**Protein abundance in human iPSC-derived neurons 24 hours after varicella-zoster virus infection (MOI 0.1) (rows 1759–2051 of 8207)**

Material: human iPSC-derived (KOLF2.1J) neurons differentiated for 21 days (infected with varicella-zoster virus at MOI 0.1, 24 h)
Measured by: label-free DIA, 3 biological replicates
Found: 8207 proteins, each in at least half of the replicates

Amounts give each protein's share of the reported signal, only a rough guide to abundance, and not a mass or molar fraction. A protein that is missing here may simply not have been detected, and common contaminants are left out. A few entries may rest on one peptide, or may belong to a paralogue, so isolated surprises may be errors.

SLC1A2 Excitatory amino acid transporter 2 | 57 ppm
HDLBP Vigilin | 57 ppm
DIP2C Disco-interacting protein 2 homolog C | 57 ppm
PTPN11 Tyrosine-protein phosphatase non-receptor type 11 | 57 ppm
PPIH Peptidyl-prolyl cis-trans isomerase H | 57 ppm
TRIM23 E3 ubiquitin-protein ligase TRIM23 | 57 ppm
MPC2 Mitochondrial pyruvate carrier 2 | 57 ppm
AGFG1 Arf-GAP domain and FG repeat-containing protein 1 | 57 ppm
UBE2Q1 Ubiquitin-conjugating enzyme E2 Q1 | 57 ppm
PMPCA Mitochondrial-processing peptidase subunit alpha | 57 ppm
NDUFB3 NADH dehydrogenase [ubiquinone] 1 beta subcomplex subunit 3 | 57 ppm
USP10 Ubiquitin carboxyl-terminal hydrolase 10 | 57 ppm
PRUNE1 Exopolyphosphatase PRUNE1 | 57 ppm
PDK1 [Pyruvate dehydrogenase (acetyl-transferring)] kinase isozyme 1, mitochondrial | 57 ppm
FTO Alpha-ketoglutarate-dependent dioxygenase FTO | 57 ppm
KIF3B Kinesin-like protein KIF3B | 57 ppm
ITFG1 T-cell immunomodulatory protein | 57 ppm
GLB1 Beta-galactosidase | 57 ppm
EXOC2 Exocyst complex component 2 | 57 ppm
PKN1 Serine/threonine-protein kinase N1 | 57 ppm
AP3S1 AP-3 complex subunit sigma-1 | 57 ppm
PICALM Phosphatidylinositol-binding clathrin assembly protein | 57 ppm
ANXA6 Annexin A6 | 57 ppm
DLG4 Disks large homolog 4 | 57 ppm
ADRM1 Proteasomal ubiquitin receptor ADRM1 | 56 ppm
SCN3B Sodium channel regulatory subunit beta-3 | 56 ppm
CARS2 Probable cysteine--tRNA ligase, mitochondrial | 56 ppm
GIT1 ARF GTPase-activating protein GIT1 | 56 ppm
CHD4 Chromodomain-helicase-DNA-binding protein 4 | 56 ppm
PDCD6 Programmed cell death protein 6 | 56 ppm
PPOX Protoporphyrinogen oxidase | 56 ppm
ABCE1 ATP-binding cassette sub-family E member 1 | 56 ppm
CNIH4 Protein cornichon homolog 4 | 56 ppm
KTN1 Kinectin | 56 ppm
DMXL2 DmX-like protein 2 | 56 ppm
POLDIP2 Polymerase delta-interacting protein 2 | 56 ppm
EXOC3 Exocyst complex component 3 | 56 ppm
SCAF8 SR-related and CTD-associated factor 8 | 56 ppm
STAU1 Double-stranded RNA-binding protein Staufen homolog 1 | 56 ppm
RAE1 mRNA export factor RAE1 | 56 ppm
MAP7D1 MAP7 domain-containing protein 1 | 56 ppm
ACSL1 Long-chain-fatty-acid--CoA ligase 1 | 56 ppm
PYM1 Partner of Y14 and mago | 56 ppm
ILVBL 2-hydroxyacyl-CoA lyase 2 | 56 ppm
UBE2Z Ubiquitin-conjugating enzyme E2 Z | 56 ppm
GFM1 Elongation factor G, mitochondrial | 55 ppm
STK39 STE20/SPS1-related proline-alanine-rich protein kinase | 55 ppm
VPS18 Vacuolar protein sorting-associated protein 18 homolog | 55 ppm
CSNK1E Casein kinase I isoform epsilon | 55 ppm
THOC3 THO complex subunit 3 | 55 ppm
CD276 CD276 antigen | 55 ppm
RAB3GAP1 Rab3 GTPase-activating protein catalytic subunit | 55 ppm
PIP5K1C Phosphatidylinositol 4-phosphate 5-kinase type-1 gamma | 55 ppm
BMP2K/AAK1 BMP-2-inducible protein kinase | 55 ppm
ATL2 Atlastin-2 | 55 ppm
EIF5B Eukaryotic translation initiation factor 5B | 55 ppm
EIF3J Eukaryotic translation initiation factor 3 subunit J | 55 ppm
INPP1 Inositol polyphosphate 1-phosphatase | 55 ppm
XPO7 Exportin-7 | 55 ppm
HARS2 Histidine--tRNA ligase, mitochondrial | 55 ppm
ABLIM1 Actin-binding LIM protein 1 | 54 ppm
PSME3 Proteasome activator complex subunit 3 | 54 ppm
RPLP1 Large ribosomal subunit protein P1 | 54 ppm
PNPO Pyridoxine-5'-phosphate oxidase | 54 ppm
KLC2 Kinesin light chain 2 | 54 ppm
TUSC3 Dolichyl-diphosphooligosaccharide--protein glycosyltransferase subunit TUSC3 | 54 ppm
DKC1 H/ACA ribonucleoprotein complex subunit DKC1 | 54 ppm
PTDSS1 Phosphatidylserine synthase 1 | 54 ppm
TTLL12 Tubulin--tyrosine ligase-like protein 12 | 54 ppm
DUT Deoxyuridine 5'-triphosphate nucleotidohydrolase, mitochondrial | 54 ppm
RAB22A/RAB31 Ras-related protein Rab-22A | 54 ppm
DOLPP1 Dolichyldiphosphatase 1 | 54 ppm
STRN4 Striatin-4 | 54 ppm
SPECC1L Cytospin-A | 54 ppm
GPM6A Neuronal membrane glycoprotein M6-a | 54 ppm
STUB1 E3 ubiquitin-protein ligase CHIP | 54 ppm
RTRAF RNA transcription, translation and transport factor protein | 54 ppm
BRAF Serine/threonine-protein kinase B-raf | 54 ppm
ACOT1/ACOT2 Acyl-coenzyme A thioesterase 1 | 54 ppm
ACYP2 Acylphosphatase-2 | 54 ppm
CFAP20 Cilia- and flagella-associated protein 20 | 54 ppm
NCK2 Cytoplasmic protein NCK2 | 54 ppm
ECPAS Proteasome adapter and scaffold protein ECM29 | 54 ppm
UBR4 E3 ubiquitin-protein ligase UBR4 | 54 ppm
SRI Sorcin | 54 ppm
SCD5 Stearoyl-CoA desaturase 5 | 54 ppm
TBCD Tubulin-specific chaperone D | 53 ppm
NDUFV2 NADH dehydrogenase [ubiquinone] flavoprotein 2, mitochondrial | 53 ppm
COPG1 Coatomer subunit gamma-1 | 53 ppm
PPP1R9B Neurabin-2 | 53 ppm
DIS3L2 DIS3-like exonuclease 2 | 53 ppm
PRKCD Protein kinase C delta type | 53 ppm
SCP2 Sterol carrier protein 2 | 53 ppm
RSL1D1 Ribosomal L1 domain-containing protein 1 | 53 ppm
MRPL40 Large ribosomal subunit protein mL40 | 53 ppm
NIT2 Omega-amidase NIT2 | 53 ppm
CLTA Clathrin light chain A | 53 ppm
PGP Glycerol-3-phosphate phosphatase | 53 ppm
CPT2 Carnitine O-palmitoyltransferase 2, mitochondrial | 53 ppm
RABIF Guanine nucleotide exchange factor MSS4 | 53 ppm
TMOD1 Tropomodulin-1 | 53 ppm
NPC2 NPC intracellular cholesterol transporter 2 | 53 ppm
SCD Stearoyl-CoA desaturase | 53 ppm
NDUFB5 NADH dehydrogenase [ubiquinone] 1 beta subcomplex subunit 5, mitochondrial | 53 ppm
MAPK8IP3 C-Jun-amino-terminal kinase-interacting protein 3 | 53 ppm
SPRYD4 SPRY domain-containing protein 4 | 53 ppm
FSD1L FSD1-like protein | 52 ppm
ADD3 Gamma-adducin | 52 ppm
GRK3/GRK2 G protein-coupled receptor kinase 3 | 52 ppm
PPCS Phosphopantothenate--cysteine ligase | 52 ppm
EIF3K Eukaryotic translation initiation factor 3 subunit K | 52 ppm
GHITM Growth hormone-inducible transmembrane protein | 52 ppm
PIGS GPI-anchor transamidase component PIGS | 52 ppm
DCAF7 DDB1- and CUL4-associated factor 7 | 52 ppm
CDS2 Phosphatidate cytidylyltransferase 2 | 52 ppm
CIAPIN1 Anamorsin | 52 ppm
NDUFB9 NADH dehydrogenase [ubiquinone] 1 beta subcomplex subunit 9 | 52 ppm
ASS1 Argininosuccinate synthase | 52 ppm
PPP2R2D Serine/threonine-protein phosphatase 2A 55 kDa regulatory subunit B delta isoform | 52 ppm
RUNDC3A RUN domain-containing protein 3A | 52 ppm
C8orf82 UPF0598 protein C8orf82 | 52 ppm
TRIM46 Tripartite motif-containing protein 46 | 52 ppm
GRIP1 Glutamate receptor-interacting protein 1 | 52 ppm
PDE12 2',5'-phosphodiesterase 12 | 52 ppm
PHF24 PHD finger protein 24 | 52 ppm
GCN1 Stalled ribosome sensor GCN1 | 52 ppm
STRN3 Striatin-3 | 52 ppm
PHPT1 14 kDa phosphohistidine phosphatase | 52 ppm
DNAJB6/DNAJB7/DNAJB3 DnaJ homolog subfamily B member 6 | 52 ppm
SEZ6L2 Seizure 6-like protein 2 | 52 ppm
IGF2R Cation-independent mannose-6-phosphate receptor | 52 ppm
GNS N-acetylglucosamine-6-sulfatase | 51 ppm
RAB9A/RAB9B Ras-related protein Rab-9A | 51 ppm
PDCD5 Programmed cell death protein 5 | 51 ppm
SF3B6 Splicing factor 3B subunit 6 | 51 ppm
CLCN6 H(+)/Cl(-) exchange transporter 6 | 51 ppm
CHAT Choline O-acetyltransferase | 51 ppm
TACC2 Transforming acidic coiled-coil-containing protein 2 | 51 ppm
CEP41 Centrosomal protein of 41 kDa | 51 ppm
MRPS28 Small ribosomal subunit protein bS1m | 51 ppm
SF3A2 Splicing factor 3A subunit 2 | 51 ppm
CBS Cystathionine beta-synthase | 51 ppm
TNPO3 Transportin-3 | 51 ppm
SMAD1/SMAD9 Mothers against decapentaplegic homolog 1 | 51 ppm
CUL1 Cullin-1 | 51 ppm
SMYD3 Histone-lysine N-methyltransferase SMYD3 | 51 ppm
RASA1 Ras GTPase-activating protein 1 | 51 ppm
UCHL5 Ubiquitin carboxyl-terminal hydrolase isozyme L5 | 51 ppm
NDUFAB1 Acyl carrier protein, mitochondrial | 51 ppm
WNK2 Serine/threonine-protein kinase WNK2 | 51 ppm
DNAJC8 DnaJ homolog subfamily C member 8 | 51 ppm
AKT1 RAC-alpha serine/threonine-protein kinase | 51 ppm
EML1 Echinoderm microtubule-associated protein-like 1 | 51 ppm
EXOC5 Exocyst complex component 5 | 51 ppm
CAMKK2 Calcium/calmodulin-dependent protein kinase kinase 2 | 51 ppm
ARL2 ADP-ribosylation factor-like protein 2 | 51 ppm
PMPCB Mitochondrial-processing peptidase subunit beta | 51 ppm
NRXN1 Neurexin-1 | 50 ppm
C3 Complement C3 | 50 ppm
SRP54 Signal recognition particle subunit SRP54 | 50 ppm
NDUFA8 NADH dehydrogenase [ubiquinone] 1 alpha subcomplex subunit 8 | 50 ppm
JPT1 Jupiter microtubule associated homolog 1 | 50 ppm
PCK2 Phosphoenolpyruvate carboxykinase [GTP], mitochondrial | 50 ppm
CTNNBL1 Beta-catenin-like protein 1 | 50 ppm
WASF1 Actin-binding protein WASF1 | 50 ppm
PRNP Major prion protein | 50 ppm
CNPY2 Protein canopy homolog 2 | 50 ppm
CDH4 Cadherin-4 | 50 ppm
TM9SF4 Transmembrane 9 superfamily member 4 | 50 ppm
TMED4 Transmembrane emp24 domain-containing protein 4 | 50 ppm
SULT4A1 Sulfotransferase 4A1 | 50 ppm
ISOC2 Isochorismatase domain-containing protein 2 | 50 ppm
NOLC1 Nucleolar and coiled-body phosphoprotein 1 | 50 ppm
TM7SF2 Delta(14)-sterol reductase TM7SF2 | 50 ppm
SLC5A6 Sodium-dependent multivitamin transporter | 50 ppm
VIPAS39 Spermatogenesis-defective protein 39 homolog | 50 ppm
FAF1 FAS-associated factor 1 | 50 ppm
ADPRS ADP-ribosylhydrolase ARH3 | 50 ppm
CCDC6 Coiled-coil domain-containing protein 6 | 50 ppm
SRRM2 Serine/arginine repetitive matrix protein 2 | 50 ppm
RABGGTB Geranylgeranyl transferase type-2 subunit beta | 49 ppm
FKBP8 Peptidyl-prolyl cis-trans isomerase FKBP8 | 49 ppm
RAB11FIP2 Rab11 family-interacting protein 2 | 49 ppm
APOOL MICOS complex subunit MIC27 | 49 ppm
AGPAT4 1-acyl-sn-glycerol-3-phosphate acyltransferase delta | 49 ppm
MBLAC2 Acyl-coenzyme A thioesterase MBLAC2 | 49 ppm
SLC7A1 High affinity cationic amino acid transporter 1 | 49 ppm
CBL E3 ubiquitin-protein ligase CBL | 49 ppm
ELMO2 Engulfment and cell motility protein 2 | 49 ppm
SPIN1 Spindlin-1 | 49 ppm
VPS36 Vacuolar protein-sorting-associated protein 36 | 49 ppm
DCLK2 Serine/threonine-protein kinase DCLK2 | 49 ppm
TMEM63B Mechanosensitive cation channel TMEM63B | 49 ppm
MRPS22 Small ribosomal subunit protein mS22 | 49 ppm
TRAPPC4 Trafficking protein particle complex subunit 4 | 49 ppm
C11orf68 UPF0696 protein C11orf68 | 49 ppm
PHF5A PHD finger-like domain-containing protein 5A | 49 ppm
DHX36 ATP-dependent DNA/RNA helicase DHX36 | 49 ppm
AGAP1 Arf-GAP with GTPase, ANK repeat and PH domain-containing protein 1 | 49 ppm
CCDC50 Coiled-coil domain-containing protein 50 | 49 ppm
RANGAP1 Ran GTPase-activating protein 1 | 49 ppm
MRPL37 Large ribosomal subunit protein mL37 | 49 ppm
ROBO2 Roundabout homolog 2 | 49 ppm
PRRT2 Proline-rich transmembrane protein 2 | 49 ppm
TMED8 Protein TMED8 | 49 ppm
XPO5 Exportin-5 | 49 ppm
PDP1 [Pyruvate dehydrogenase [acetyl-transferring]]-phosphatase 1, mitochondrial | 49 ppm
VPS4B Vacuolar protein sorting-associated protein 4B | 49 ppm
FNTA Protein farnesyltransferase/geranylgeranyltransferase type-1 subunit alpha | 49 ppm
VPS11 Vacuolar protein sorting-associated protein 11 homolog | 49 ppm
SMARCB1 SWI/SNF-related matrix-associated actin-dependent regulator of chromatin subfamily B member 1 | 49 ppm
CACNB3 Voltage-dependent L-type calcium channel subunit beta-3 | 49 ppm
NHLRC2 NHL repeat-containing protein 2 | 49 ppm
ATG3 Ubiquitin-like-conjugating enzyme ATG3 | 49 ppm
MADD MAP kinase-activating death domain protein | 49 ppm
GGPS1 Geranylgeranyl pyrophosphate synthase | 49 ppm
RELCH RAB11-binding protein RELCH | 49 ppm
RCC2 Protein RCC2 | 48 ppm
SLC4A8 Electroneutral sodium bicarbonate exchanger 1 | 48 ppm
MRPL22 Large ribosomal subunit protein uL22m | 48 ppm
RPLP2 Large ribosomal subunit protein P2 | 48 ppm
MRPL19 Large ribosomal subunit protein bL19m | 48 ppm
VPS33A Vacuolar protein sorting-associated protein 33A | 48 ppm
SRGAP3 SLIT-ROBO Rho GTPase-activating protein 3 | 48 ppm
SNRPF Small nuclear ribonucleoprotein F | 48 ppm
BCS1L Mitochondrial chaperone BCS1 | 48 ppm
ADK Adenosine kinase | 48 ppm
DTX3 Probable E3 ubiquitin-protein ligase DTX3 | 48 ppm
TMED5 Transmembrane emp24 domain-containing protein 5 | 48 ppm
TM9SF3 Transmembrane 9 superfamily member 3 | 48 ppm
TBCC Tubulin-specific chaperone C | 48 ppm
HDHD5 Haloacid dehalogenase-like hydrolase domain-containing 5 | 48 ppm
GET4 Golgi to ER traffic protein 4 homolog | 48 ppm
NUMA1 Nuclear mitotic apparatus protein 1 | 48 ppm
KIFAP3/UFL1 Kinesin-associated protein 3 | 48 ppm
MRPS34 Small ribosomal subunit protein mS34 | 48 ppm
SLC27A4 Long-chain fatty acid transport protein 4 | 48 ppm
EIF2B4 Translation initiation factor eIF2B subunit delta | 48 ppm
ELOVL5 Very long chain fatty acid elongase 5 | 48 ppm
PRPF40A Pre-mRNA-processing factor 40 homolog A | 48 ppm
MARCHF5 E3 ubiquitin-protein ligase MARCHF5 | 48 ppm
HINT2 Adenosine 5'-monophosphoramidase HINT2 | 48 ppm
COX6B1 Cytochrome c oxidase subunit 6B1 | 48 ppm
SNX27 Sorting nexin-27 | 48 ppm
GMDS GDP-mannose 4,6 dehydratase | 47 ppm
MSI2 RNA-binding protein Musashi homolog 2 | 47 ppm
AASS Alpha-aminoadipic semialdehyde synthase, mitochondrial | 47 ppm
MTMR2 Phosphatidylinositol-3,5-bisphosphate 3-phosphatase MTMR2 | 47 ppm
NUDCD1 NudC domain-containing protein 1 | 47 ppm
ARFGAP2 ADP-ribosylation factor GTPase-activating protein 2 | 47 ppm
FEN1 Flap endonuclease 1 | 47 ppm
JUP Junction plakoglobin | 47 ppm
MOB4 MOB-like protein phocein | 47 ppm
HMOX2 Heme oxygenase 2 | 47 ppm
SF3A3 Splicing factor 3A subunit 3 | 47 ppm
COX7C Cytochrome c oxidase subunit 7C, mitochondrial | 47 ppm
NRDC Nardilysin | 47 ppm
RBM12 RNA-binding protein 12 | 47 ppm
MRPL24 Large ribosomal subunit protein uL24m | 47 ppm
SLC12A2 Solute carrier family 12 member 2 | 47 ppm
DARS2 Aspartate--tRNA ligase, mitochondrial | 47 ppm
RNPEP Aminopeptidase B | 47 ppm
LLGL1 Lethal(2) giant larvae protein homolog 1 | 47 ppm
VANGL2 Vang-like protein 2 | 47 ppm
RALGAPB Ral GTPase-activating protein subunit beta | 47 ppm
ARSA Arylsulfatase A | 47 ppm
SPAST Spastin | 47 ppm
LSM14A Protein LSM14 homolog A | 47 ppm
EXOC7 Exocyst complex component 7 | 47 ppm
NASP Nuclear autoantigenic sperm protein | 47 ppm
DDX42 ATP-dependent RNA helicase DDX42 | 47 ppm
OSBPL9 Oxysterol-binding protein-related protein 9 | 47 ppm
LSM2 U6 snRNA-associated Sm-like protein LSm2 | 47 ppm
LGALSL Galectin-related protein | 47 ppm
CBX3 Chromobox protein homolog 3 | 47 ppm
CAMK2A Calcium/calmodulin-dependent protein kinase type II subunit alpha | 47 ppm
SCAMP3 Secretory carrier-associated membrane protein 3 | 47 ppm
PSPH Phosphoserine phosphatase | 47 ppm
CYGB Cytoglobin | 47 ppm
CNTNAP2 Contactin-associated protein-like 2 | 47 ppm
MRPL1 Large ribosomal subunit protein uL1m | 46 ppm
REM2 GTP-binding protein REM 2 | 46 ppm
TENM4 Teneurin-4 | 46 ppm
DIAPH1 Protein diaphanous homolog 1 | 46 ppm
ACSS2 Acetyl-coenzyme A synthetase, cytoplasmic | 46 ppm
SMAD3/SMAD2 Mothers against decapentaplegic homolog 3 | 46 ppm
PFDN4 Prefoldin subunit 4 | 46 ppm
UNC119B/UNC119 Protein unc-119 homolog B | 46 ppm
HMGB2 High mobility group protein B2 | 46 ppm
ATP5F1D ATP synthase F(1) complex subunit delta, mitochondrial | 46 ppm
SRP72 Signal recognition particle subunit SRP72 | 46 ppm
DBI Acyl-CoA-binding protein | 46 ppm
ANKMY2 Ankyrin repeat and MYND domain-containing protein 2 | 46 ppm